== At5g50840, Alpha-taxilin-like protein, Arabidopsis thaliana ==

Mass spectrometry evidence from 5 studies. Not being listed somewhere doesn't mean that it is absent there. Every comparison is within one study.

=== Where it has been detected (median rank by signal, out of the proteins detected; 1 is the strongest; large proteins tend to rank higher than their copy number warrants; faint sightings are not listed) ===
mature pollen; no. 1400 of 3700 (1 study)
seedling; no. 3800 of 6100 (3 studies, 3100 to 4100)

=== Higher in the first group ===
imbibed (48 h) vs after-ripened seeds, monosomal fraction [seeds of Arabidopsis thaliana accession Col-0]: 3.3× (n=3)